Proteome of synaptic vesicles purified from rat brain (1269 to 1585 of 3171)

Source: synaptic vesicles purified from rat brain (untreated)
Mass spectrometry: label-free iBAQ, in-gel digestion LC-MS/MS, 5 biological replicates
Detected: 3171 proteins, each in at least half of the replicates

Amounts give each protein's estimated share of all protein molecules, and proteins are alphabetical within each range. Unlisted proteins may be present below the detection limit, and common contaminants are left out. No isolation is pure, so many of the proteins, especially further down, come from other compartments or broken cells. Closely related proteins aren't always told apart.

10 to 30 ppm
A0A0G2K3V4; A0A0G2K8K0; Cytosolic acyl coenzyme A thioester hydrolase (Acot7) [Q64559]: usual location: cytoplasm and cytosol; Long-chain-fatty-acid--CoA ligase ACSBG1 (Acsbg1) [Q924N5]: usual location: cytoplasm and cytoplasmic vesicle; Long-chain-fatty-acid--CoA ligase 4 (Acsl4) [O35547]: usual location: mitochondrion and peroxisome; GDP-Man:Man(3)GlcNAc(2)-PP-Dol alpha-1,2-mannosyltransferase (Alg11) [D3ZCQ2]; Ankyrin 2 (Ank2) [F1M9N9]; Serine/threonine-protein kinase A-Raf (Araf) [P14056]; Coatomer subunit delta (Arcn1) [Q66H80]: usual location: cytoplasm and Golgi; ADP-ribosylation factor 4 (Arf4) [P61751]: usual location: Golgi and membrane; ADP-ribosylation factor-like protein 15 (Arl15) [F1M6C4]; Isoaspartyl peptidase/L-asparaginase (Asrgl1) [Q8VI04]: usual location: cytoplasm; Atlastin-3 (Atl3) [Q0ZHH6]: usual location: endoplasmic reticulum; Brevican core protein (Bcan) [P55068]: usual location: secreted and extracellular space; eIF5-mimic protein 2 (Bzw1) [Q6P7P5]; Voltage-dependent calcium channel subunit alpha-2/delta-3 (Cacna2d3) [Q8CFG5]: usual location: membrane; Coiled-coil domain containing 85A (Ccdc85a) [D3ZMD4]; Cholecystokinin (Cck) [P01355]: usual location: secreted.
CAP-GLY domain containing linker protein 3 (Clip3) [D4A507]; Nuclear envelope phosphatase-regulatory subunit 1 (Cnep1r1) [D3ZJA8]; COMM domain containing 10 (Commd10) [Q68FS9]; COMM domain-containing protein 3 (Commd3) [Q6P9U3]: usual location: cytoplasm and nucleus; COMM domain-containing protein 5 (Commd5) [Q9ERR2]: usual location: nucleus; non-specific serine/threonine protein kinase (Csnk1e) [Q9JJ76]; Cytochrome P450 4X1 (Cyp4x1) [Q8K4D6]: usual location: endoplasmic reticulum and microsome membrane; Dolichyl-diphosphooligosaccharide--protein glycosyltransferase subunit DAD1 (Dad1) [P61805]: usual location: endoplasmic reticulum; Dcaf7 [B2RZ68]; Dctn6 [D4ADD8]; N(G),N(G)-dimethylarginine dimethylaminohydrolase 1 (Ddah1) [O08557]; RNA helicase (Ddx17) [E9PT29]; 7-dehydrocholesterol reductase (Dhcr7) [Q9Z2Z8]: usual location: endoplasmic reticulum; Dihydrolipoyl dehydrogenase, mitochondrial (Dld) [Q6P6R2]: usual location: mitochondrion and nucleus; DnaJ homolog subfamily B member 14 (Dnajb14) [A0A0G2JTM9]; Double C2-like domain-containing protein alpha (Doc2a) [P70611]: usual location: cytoplasmic vesicle and secretory vesicle; EH-domain containing 4 (Ehd4) [Q8R3Z7]; ELAV-like protein (Elavl3) [Q76IJ9].
Elongin-B (Elob) [P62870]: usual location: nucleus; ER membrane protein complex subunit 6 (Emc6) [D4ABX9]; ERC protein 2 (Erc2) [Q8K3M6]: usual location: cytoplasm and synapse; Erp44 [Q5VLR5]; Eukaryotic peptide chain release factor subunit 1 (Etf1) [Q5U2Q7]: usual location: cytoplasm; Exocyst complex component 1 (Exoc1) [A0A0G2K2V5]; Exocyst complex component (Exoc6b) [A0A0G2JYR1]; Phenylalanine--tRNA ligase beta subunit (Farsb) [Q68FT7]; F-box/LRR-repeat protein 20 (Fbxl20) [Q9QZH7]: usual location: cytoplasm; Flotillin-2 (Flot2) [Q9Z2S9]: usual location: membrane and endosome; Formin-binding protein 1 (Fnbp1) [Q8R511]: usual location: cytoplasm and cell cortex; Glutamate carboxypeptidase 2 (Folh1) [P70627]: usual location: cell membrane; Galactocerebrosidase (Galc) [G3V6H1]; Stalled ribosome sensor GCN1 (Gcn1) [F1LRI5]; Rab GDP dissociation inhibitor beta (Gdi2) [P50399]: usual location: cytoplasm and membrane; Guided entry of tail-anchored proteins factor 1 (Get1) [Q6P6S5]: usual location: endoplasmic reticulum; Guanine nucleotide-binding protein G(s) subunit alpha isoforms short (Gnas) [P63095]: usual location: cell membrane; Guanine nucleotide-binding protein subunit gamma (Gng12) [G3V6P8].
Aspartate aminotransferase, cytoplasmic (Got1) [P13221]: usual location: cytoplasm; Glypican-1 (Gpc1) [P35053]: usual location: cell membrane and endosome; Glucose-6-phosphate isomerase (Gpi) [Q6P6V0]: usual location: cytoplasm and secreted; Glycogen [starch] synthase, muscle (Gys1) [A2RRU1]; Heterogeneous nuclear ribonucleoprotein H (Hnrnph1) [Q8VHV7]: usual location: nucleus and nucleoplasm; Integral membrane protein 2C (Itm2c) [Q5PQL7]: usual location: lysosome and cell membrane; E3 ubiquitin-protein ligase KCMF1 (Kcmf1) [A0A0G2JX46]; Potassium channel tetramerization domain containing 4 (Kctd4) [D3ZXL9]; Lysocardiolipin acyltransferase 1 (Lclat1) [D3ZFF4]; Glyceraldehyde-3-phosphate dehydrogenase (LOC134480898) [A0A0G2K7M1]; Mitogen-activated protein kinase 1 (Mapk1) [P63086]: usual location: cytoplasm and cytoskeleton; Mitogen-activated protein kinase 10 (Mapk10) [P49187]: usual location: cytoplasm and membrane; Mevalonate kinase (Mvk) [P17256]: usual location: cytoplasm and peroxisome; Myelin expression factor 2 (Myef2) [D4AEI5]; Unconventional myosin-Ic (Myo1c) [Q63355]: usual location: cytoplasm and nucleus; Glutamine-dependent NAD(+) synthetase (Nadsyn1) [Q812E8]; Nat14 [D3ZI74]; Serine/threonine-protein kinase Nek7 (Nek7) [D3ZBE5]: usual location: nucleus and cytoplasm.
NIPA magnesium transporter 1 (Nipa1) [F1M5J3]; Nipsnap homolog 1 (Nipsnap1) [G3V728]; Glioblastoma amplified sequence (Nipsnap2) [Q5RK08]; Non-POU domain-containing octamer-binding protein (Nono) [Q5FVM4]: usual location: nucleus and nucleolus; Sterol-4-alpha-carboxylate 3-dehydrogenase, decarboxylating (Nsdhl) [Q5PPL3]: usual location: endoplasmic reticulum and lipid droplet; Protein numb homolog (Numb) [Q2LC84]: usual location: cell membrane and endosome membrane; Paralemmin-1 (Palm) [Q920Q0]: usual location: cell membrane and cell projection; Protein disulfide-isomerase A6 (Pdia6) [Q63081]: usual location: endoplasmic reticulum and cell membrane; GPI inositol-deacylase (Pgap1) [Q765A7]: usual location: endoplasmic reticulum; Phosphoglycerate kinase 1 (Pgk1) [P16617]: usual location: cytoplasm and cytosol; Phosphatidylinositol-binding clathrin assembly protein (Picalm) [O55012]: usual location: cell membrane and membrane; 1-phosphatidylinositol 4,5-bisphosphate phosphodiesterase beta-1 (Plcb1) [P10687]: usual location: nucleus and cytoplasm; Guanine nucleotide-exchange factor SEC12 (Preb) [Q9WTV0]: usual location: endoplasmic reticulum and nucleus; Protein kinase AMP-activated non-catalytic subunit gamma 2 (Prkag2) [A0A140UHX4]; Protein arginine N-methyltransferase 5 (Prmt5) [D4A0E8]; Protein tyrosine phosphatase type IVA 2 (Ptp4a2) [Q6P9X4]: usual location: cell membrane and early endosome; Receptor-type tyrosine-protein phosphatase zeta (Ptprz1) [Q62656]: usual location: cell membrane and secreted; Purine-rich element binding protein G (Purg) [D3ZYS1].
Rab11 family-interacting protein 2 (Rab11fip2) [D3ZD48]; Prenylated Rab acceptor protein 1 (Rabac1) [O35394]: usual location: cell membrane and cytoplasm; RAN binding protein 10 (Ranbp10) [D3Z7Z5]; Ras-related protein Rap-2 (Rap2c) [D3ZK56]; RAS guanyl-releasing protein 2 (Rasgrp2) [P0C643]: usual location: cytoplasm and cytosol; Protein RER1 (Rer1) [Q498C8]: usual location: Golgi; Fam134c protein (Retreg3) [B2GV94]; Roundabout guidance receptor 2 (Robo2) [A0A0G2JZA1]; Large ribosomal subunit protein eL43 (Rpl37a) [P61515]: usual location: cytoplasm; Dolichyl-diphosphooligosaccharide--protein glycosyltransferase subunit 2 (Rpn2) [P25235]: usual location: endoplasmic reticulum; Small ribosomal subunit protein uS19 (Rps15) [P62845]: usual location: cytoplasm; Small ribosomal subunit protein eS27-like (Rps27l) [P24051]; S100a16 [B0BMX3]; Sec61b [B2RZD1]; Leucine-rich repeat protein SHOC-2 (Shoc2) [Q6AYI5]: usual location: cytoplasm and nucleus; SID1 transmembrane family member 1 (Sidt1) [Q6Q3F5]: usual location: membrane; Solute carrier family 12 member 5 (Slc12a5) [Q63633]: usual location: cell membrane and cell projection; Sodium/calcium exchanger 1 (Slc8a1) [Q01728]: usual location: cell membrane and cell projection.
SOS Ras/Rac guanine nucleotide exchange factor 1 (Sos1) [D4A3T0]; Serine/arginine-rich splicing factor 3 (Srsf3) [Q0ZFS8]; Stromal interaction molecule 1 (Stim1) [P84903]: usual location: cell membrane and endoplasmic reticulum; Syntaxin-5 (Stx5) [Q08851]: usual location: endoplasmic reticulum and Golgi; Surfeit locus protein 1 (Surf4) [Q7TP91]; Transforming growth factor, beta receptor associated protein 1 (Tgfbrap1) [A0A0G2JV19]; Transmembrane emp24 domain-containing protein 7 (Tmed7) [D3ZTX0]: usual location: endoplasmic reticulum and Golgi; Transmembrane protein 120A (Tmem120a) [Q5HZE2]: usual location: cell membrane and nucleus; Transmembrane and ubiquitin-like domain-containing protein 1 (Tmub1) [Q53AQ4]: usual location: membrane and postsynaptic cell membrane; TNF receptor-associated factor (Traf3) [D3Z9G0]; Protein tweety homolog (Ttyh3) [D4A383]; Thioredoxin-like protein 1 (Txnl1) [Q920J4]: usual location: cytoplasm and nucleus; UBX domain-containing protein 4 (Ubxn4) [Q5HZY0]: usual location: endoplasmic reticulum and nucleus; Ubiquitin carboxyl-terminal hydrolase isozyme L1 (Uchl1) [Q00981]: usual location: cytoplasm and endoplasmic reticulum; Protein unc-13 homolog A (Unc13a) [Q62768]: usual location: cytoplasm and cell membrane; Ubiquitin carboxyl-terminal hydrolase (Usp9x) [A0A0G2K2C7]; Vesicle-associated membrane protein 8 (Vamp8) [Q9WUF4]: usual location: lysosome and late endosome membrane; Vitamin K epoxide reductase complex subunit 1-like protein 1 (Vkorc1l1) [Q6TEK3]: usual location: endoplasmic reticulum.
Vacuolar protein sorting-associated protein 35 (Vps35) [G3V8A5]; WD repeat-containing protein 48 (Wdr48) [D3Z8C7]; 14-3-3 protein eta (Ywhah) [P68511]: usual location: cytoplasm.

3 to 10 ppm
ATP binding cassette subfamily F member 2 (Abcf2) [A0A096MIV5]; ADAM metallopeptidase domain 11 (Adam11) [D4A6U1]; ArfGAP with GTPase domain, ankyrin repeat and PH domain 3 (Agap3) [A0A0G2JZ83]; Angiotensinogen (Agt) [P01015]: usual location: secreted; Jouberin (Ahi1) [Q6DTM3]: usual location: cytoplasm and cytoskeleton; A-kinase anchor protein 5 (Akap5) [P24587]: usual location: postsynaptic recycling endosome membrane and cell projection; AKT1 substrate 1 (Akt1s1) [D3ZH75]; 4-trimethylaminobutyraldehyde dehydrogenase (Aldh9a1) [Q9JLJ3]: usual location: cytoplasm and cytosol; Anaphase promoting complex subunit 1 (Anapc1) [F1M801]; Anaphase-promoting complex subunit 2 (Anapc2) [B2RYJ1]; Anaphase-promoting complex subunit 5 (Anapc5) [A1L1K3]: usual location: nucleus and cytoplasm; Ankyrin repeat domain-containing protein 46 (Ankrd46) [Q76K24]: usual location: membrane; Anoctamin (Ano10) [D3ZF54]; Annexin A3 (Anxa3) [P14669].
Annexin A5 (Anxa5) [P14668]; Ap1s1 [B5DFI3]; ADP-ribosylation factor GTPase-activating protein 1 (Arfgap1) [Q62848]: usual location: cytoplasm and Golgi; Aspartate beta-hydroxylase domain containing 1 (Asphd1) [D3ZWE1]; Cysteine protease (Atg4d) [M0R5T6]; Endoplasmic reticulum transmembrane helix translocase (Atp13a1) [G3V7I3]; Sarcoplasmic/endoplasmic reticulum calcium ATPase 3 (Atp2a3) [P18596]: usual location: endoplasmic reticulum and sarcoplasmic reticulum membrane; V-type proton ATPase subunit a (Atp6v0a4) [D4A1H0]; Breakpoint cluster region protein (Bcr) [F1LXF1]: usual location: postsynaptic density and cell projection; Protein bassoon (Bsn) [O88778]: usual location: cytoplasm and presynaptic active zone; Voltage-dependent calcium channel subunit alpha-2/delta-2 (Cacna2d2) [Q8CFG6]: usual location: membrane; CD180 molecule (Cd180) [D3ZIP2]; Cd99 protein (Cd99) [B4F7A5]; Serine/threonine-protein kinase MRCK alpha (Cdc42bpa) [O54874]: usual location: cytoplasm and cell projection.
COMM domain-containing protein 1 (Commd1) [B0BNB1]; COMM domain containing 8 (Commd8) [B0K015]; Coatomer subunit epsilon (Cope) [G3V8Q1]; COP9 signalosome complex subunit 4 (Cops4) [Q68FS2]: usual location: cytoplasm and nucleus; COP9 signalosome subunit 7A (Cops7a) [G3V8Z9]; Coatomer subunit zeta (Copz1) [D4A8T3]; Ceramide-1-phosphate transfer protein (Cptp) [Q5XIS2]: usual location: cytoplasm and cytosol; Protein disulfide isomerase Creld1 (Creld1) [Q4V7F2]: usual location: membrane; Ctsa [Q6AYS3]; Cathepsin D (Ctsd) [P24268]: usual location: lysosome and melanosome; Coxsackievirus and adenovirus receptor homolog (Cxadr) [Q9R066]: usual location: cell membrane and basolateral cell membrane; Acyl-CoA-binding protein (Dbi) [P11030]: usual location: endoplasmic reticulum and Golgi; Serine/threonine-protein kinase DCLK2 (Dclk2) [Q5MPA9]: usual location: cytoplasm and cytoskeleton; RNA helicase (Ddx19a) [Q68FX3].
Dhrs13 [D3ZBC7]; DnaJ (Hsp40) homolog, subfamily B, member 12 (Dnajb12) [Q5FVC4]; Heat shock cognate 40 (Dnajb5) [D3ZB76]; Dedicator of cytokinesis 7 (Dock7) [A0A0G2K3H2]; Desmoplakin (Dsp) [F1LMV6]: usual location: cell junction and desmosome; Dystrobrevin beta (Dtnb) [P84060]: usual location: cytoplasm and postsynaptic density; EGF-like repeat and discoidin I-like domain-containing protein 3 (Edil3) [F1M6P8]; Etoposide-induced protein 2.4 homolog (Ei24) [Q4KM77]: usual location: nucleus and cytoplasm; Eukaryotic translation initiation factor 6 (Eif6) [Q3KRD8]: usual location: cytoplasm and nucleus; ELMO domain containing 1 (Elmod1) [D3ZDJ3]; Elongator complex protein 2 (Elp2) [Q496Z0]: usual location: cytoplasm and nucleus; Elongator complex protein 4 (Elp4) [F1M086]; Embigin (Emb) [O88775]: usual location: cell membrane and synapse; ER membrane protein complex subunit 10 (Emc10) [Q6AYH6]: usual location: endoplasmic reticulum.
Exocyst complex component 6 (Exoc6) [O54923]: usual location: cytoplasm and perinuclear region; Family with sequence similarity 98, member B (Fam98b) [D4AE02]; Fibroblast growth factor 12 (Fgf12) [P61150]: usual location: nucleus; Fascin (Fscn1) [P85845]: usual location: cytoplasm and cytosol; Friend virus susceptibility 1 (Fv1) [F1LMA5]; ATPase Get3 (Get3) [G3V9T7]: usual location: cytoplasm and endoplasmic reticulum; Gid8 [Q6YDN8]; Glycolipid transfer protein (GLTP) [B0BNM9]: usual location: cytoplasm; Mannose-1-phosphate guanylyltransferase regulatory subunit alpha (Gmppa) [Q5XIC1]: usual location: cytoplasm; Guanine nucleotide-binding protein subunit gamma (Gng10) [Q3KRE3]; Guanine nucleotide-binding protein G(I)/G(S)/G(O) subunit gamma-7 (Gng7) [P43425]: usual location: cell membrane; Glypican 4 (Gpc4) [Q642B0]; G protein-coupled receptor kinase 3 (Grk3) [P26819]: usual location: postsynapse and presynapse; G protein-coupled receptor kinase 6 (Grk6) [P97711]: usual location: membrane.
Glutathione S-transferase P (Gstp1) [P04906]: usual location: cytoplasm and mitochondrion; Trifunctional enzyme subunit alpha, mitochondrial (Hadha) [Q64428]: usual location: mitochondrion; Adenosine 5'-monophosphoramidase HINT1 (Hint1) [P62959]: usual location: cytoplasm and nucleus; Heterogeneous nuclear ribonucleoprotein A/B (Hnrnpab) [Q9QX80]; Heterogeneous nuclear ribonucleoprotein K (Hnrnpk) [P61980]: usual location: cytoplasm and nucleus; Heterogeneous nuclear ribonucleoprotein Q (Hnrnpr) [Q566E4]; Integrin subunit alpha V (Itgav) [F1LZX9]; Integral membrane protein 2B (Itm2b) [Q5XIE8]: usual location: Golgi and cell membrane; Intersectin 2 (Itsn2) [M0R7A6]; Janus kinase and microtubule interacting protein 2 (Jakmip2) [D3ZQE7]; KIAA1671 homolog (Kiaa1671) [A0A0G2JZ88]; Kinesin-like protein (Kif13b) [Q70AM4]; Importin subunit beta-1 (Kpnb1) [P52296]: usual location: cytoplasm and nucleus; La ribonucleoprotein 1, translational regulator (Larp1) [F1M062].
Leucine-rich glioma-inactivated protein 1 (Lgi1) [Q8K4Y5]: usual location: secreted and synapse; LIM domain-containing protein 2 (Limd2) [Q4KM31]: usual location: cytoplasm and nucleus; LOC100911713 [D3ZMS0]; Protein C1orf43 homolog (LOC361985) [Q5XII8]: usual location: membrane and Golgi; phosphatidate phosphatase (Lpin1) [Q5XIM8]; Leucine-rich repeat-containing protein 57 (Lrrc57) [Q5FVI3]: usual location: membrane; Acyl-protein thioesterase 2 (Lypla2) [Q9QYL8]: usual location: cytoplasm; Alpha-mannosidase 2C1 (Man2c1) [P21139]: usual location: cytoplasm; Amine oxidase [flavin-containing] A (Maoa) [P21396]: usual location: mitochondrion; Amine oxidase [flavin-containing] B (Maob) [P19643]: usual location: mitochondrion; Mitogen-activated protein kinase kinase kinase kinase (Map4k5) [D3ZHL6]; C-Jun-amino-terminal kinase-interacting protein 3 (Mapk8ip3) [E9PSK7]: usual location: cytoplasm and Golgi; Myristoylated alanine-rich C-kinase substrate (Marcks) [P30009]: usual location: cell membrane and cytoplasm; non-specific serine/threonine protein kinase (Mark4) [A0A0G2JTD8].
Multiple C2 and transmembrane domain-containing protein 1 (Mctp1) [D4ABL6]: usual location: cytoplasmic vesicle and secretory vesicle; Lactadherin (Mfge8) [P70490]: usual location: membrane and secreted; Modulator of apoptosis 1 (Moap1) [Q5BJV6]; Vacuolar fusion protein MON1 homolog (Mon1a) [B1WC06]; Myotubularin related protein 7 (Mtmr7) [A0A0G2K1P1]; Unconventional myosin-Ib (Myo1b) [Q05096]; Unconventional myosin-VI (Myo6) [D4A5I9]; Nucleosome assembly protein 1-like 1 (Nap1l1) [Q9Z2G8]: usual location: nucleus and melanosome; Nucleolin (Ncl) [P13383]: usual location: nucleus and nucleolus; Neuronal calcium sensor 1 (Ncs1) [P62168]: usual location: Golgi and postsynaptic density; Protein NDRG2 (Ndrg2) [Q8VBU2]: usual location: cytoplasm and perinuclear region; Nitric oxide synthase 1 (Nos1) [P29476]: usual location: cell membrane and sarcolemma; GTPase NRas (Nras) [Q04970]: usual location: cell membrane and Golgi; BDNF/NT-3 growth factors receptor (Ntrk2) [Q63604]: usual location: cell membrane and endosome membrane.
Ig kappa chain C region, A allele (P01836); Proliferation-associated protein 2G4 (Pa2g4) [Q6AYD3]: usual location: cytoplasm and nucleus; Protein kinase C and casein kinase substrate in neurons protein 1 (Pacsin1) [Q9Z0W5]: usual location: cytoplasm and cell projection; Pcbp4 [D3ZCS3]; Programmed cell death protein 6 (Pdcd6) [G3V7W1]: usual location: endoplasmic reticulum and cytoplasmic vesicle; Profilin-2 (Pfn2) [Q9EPC6]: usual location: cytoplasm and cytoskeleton; Phosphorylase b kinase gamma catalytic chain, skeletal muscle/heart isoform (Phkg1) [P13286]; Phosphorylase b kinase gamma catalytic chain, liver/testis isoform (Phkg2) [P31325]; Phosphatidylinositol-4-phosphate 3-kinase, catalytic subunit type 2 beta (Pik3c2b) [D3ZVF3]; Phosphatidylinositol 4-phosphate 5-kinase type-1 gamma (Pip5k1c) [Q5I6B8]: usual location: cell membrane and endomembrane system; Plasmolipin (Pllp) [P47987]: usual location: cell membrane and myelin membrane; Plxna1 [D3Z981]; Serine/threonine-protein phosphatase PP1-beta catalytic subunit (Ppp1cb) [P62142]: usual location: cytoplasm and nucleus; Serine/threonine-protein phosphatase PP1-gamma catalytic subunit (Ppp1cc) [P63088]: usual location: cytoplasm and nucleus.
Serine/threonine-protein phosphatase 2A catalytic subunit alpha isoform (Ppp2ca/Ppp2cb) [P63331]: usual location: cytoplasm and nucleus; Prosaposin (Psap) [P10960]: usual location: lysosome and secreted; Phosphoserine aminotransferase (Psat1) [A0A0G2K931]; Proteasome subunit beta type-8 (Psmb8) [P28064]: usual location: cytoplasm and nucleus; Proteasome subunit beta type-9 (Psmb9) [P28077]: usual location: cytoplasm and nucleus; Receptor-type tyrosine-protein phosphatase (Ptpra) [Q66HJ7]; Dihydropteridine reductase (Qdpr) [P11348]; Rab11 family-interacting protein 5 (Rab11fip5) [A0A0G2K4A0]; Ras-related protein Rab-23 (Rab23) [D3ZRM5]; Rab3 GTPase-activating protein non-catalytic subunit (Rab3gap2) [Q5U1Z0]: usual location: cytoplasm and endoplasmic reticulum; Regulator of G-protein signaling 7 (Rgs7) [P49803]: usual location: cytoplasm and cytosol; Regulating synaptic membrane exocytosis protein 1 (Rims1) [Q9JIR4]: usual location: cell membrane and synapse; Rmnd5a [D3ZWU9]; Small ribosomal subunit protein uS14 (Rps29) [P62275]: usual location: cytoplasm and cytosol.
RUN domain-containing protein 3A (Rundc3a) [F1LRZ9]; Sodium channel regulatory subunit beta-4 (Scn4b) [Q7M730]: usual location: cell membrane; Signal peptidase complex catalytic subunit SEC11A (Sec11a) [P42667]: usual location: endoplasmic reticulum; Protein transport protein SEC23 (Sec23a) [A0A0G2JZM2]; Translocation protein SEC62 (Sec62) [Q7TP42]; Selenoprotein M (Selenom) [A0A0G2JZZ4]; Semaphorin-7A (Sema7a) [D3ZQP6]; Serine incorporator 3 (Serinc3) [Q5U2V2]; Glia-derived nexin (Serpine2) [P07092]: usual location: secreted and extracellular space; Endophilin-A2 (Sh3gl1) [O35964]: usual location: cytoplasm and early endosome membrane; Slc24a4 protein (Slc24a4) [D3ZCC3]; Solute carrier family 35, member D3 (Slc35d3) [D4A5L7]; Zinc transporter SLC39A7 (Slc39a7) [Q6MGB4]: usual location: endoplasmic reticulum and Golgi; Structural maintenance of chromosomes protein 1A (Smc1a) [Q9Z1M9]: usual location: nucleus and chromosome.
Acid sphingomyelinase-like phosphodiesterase (Smpdl3b) [Q4V7D9]; Clathrin coat assembly protein AP180 (Snap91) [Q05140]: usual location: cell membrane and membrane; Beta-synuclein (Sncb) [Q63754]: usual location: cytoplasm; Small nuclear ribonucleoprotein Sm D3 (Snrpd3) [M0R907]; NHP2-like protein 1 (Snu13) [P55770]: usual location: nucleus and nucleolus; Sorting nexin-3 (Snx3) [Q5U211]: usual location: early endosome and cytoplasmic vesicle; Sorting nexin (Snx32) [F1LU14]; Superoxide dismutase [Cu-Zn] (Sod1) [P07632]: usual location: cytoplasm and nucleus; Serine racemase (Srr) [Q76EQ0]; Translocon-associated protein subunit delta (Ssr4) [Q07984]: usual location: endoplasmic reticulum; Syntaxin-18 (Stx18) [Q68FW4]: usual location: endoplasmic reticulum and Golgi; Small VCP/p97-interacting protein (Svip) [P0C0A9]: usual location: membrane and smooth endoplasmic reticulum membrane; Transferrin receptor protein 1 (Tfrc) [Q99376]: usual location: cell membrane and melanosome; Transmembrane emp24 domain-containing protein 2 (Tmed2) [Q63524]: usual location: cytoplasmic vesicle membrane and cytoplasmic vesicle.
Voltage-gated monoatomic cation channel TMEM109 (Tmem109) [Q6AYQ4]: usual location: nucleus and endoplasmic reticulum; Transmembrane protein 151A (Tmem151a) [M0RAG0]; Transmembrane protein 179B (Tmem179b) [D3ZRN1]; Transmembrane protein 254 (Tmem254) [Q5U220]: usual location: membrane; Transmembrane protein 43 (Tmem43) [Q5XIP9]: usual location: endoplasmic reticulum and nucleus; Torsin-1A (Tor1a) [Q68G38]: usual location: endoplasmic reticulum and nucleus; Triple QxxK/R motif-containing protein (Triqk) [Q5EB66]: usual location: endoplasmic reticulum; Tetratricopeptide repeat protein 39B (Ttc39b) [D3ZC96]; Twinfilin-1 (Twf1) [Q5RJR2]: usual location: cytoplasm and cytoskeleton; Protein unc-13 homolog C (Unc13c) [Q62770]: usual location: cytoplasm and membrane; VPS26 retromer complex component B (Vps26b) [B1WBS4]; Vacuolar protein sorting-associated protein 53 homolog (Vps53) [B4F763]; WASH complex subunit 5 (Washc5) [F1M1B3]; Methylosome protein WDR77 (Wdr77) [Q4QR85]: usual location: nucleus and cytoplasm.
Y-box-binding protein 1 (Ybx1) [P62961]: usual location: cytoplasm and nucleus; Protein YIPF1 (Yipf1) [Q6P6G5]: usual location: Golgi and late endosome membrane; Protein YIPF6 (Yipf6) [Q4QQU5]: usual location: Golgi; YjeF N-terminal domain containing 3 (Yjefn3) [F1M695]; 14-3-3 protein beta/alpha (Ywhab) [P35213]: usual location: cytoplasm and melanosome; CAAX prenyl protease (Zmpste24) [D4A5K6].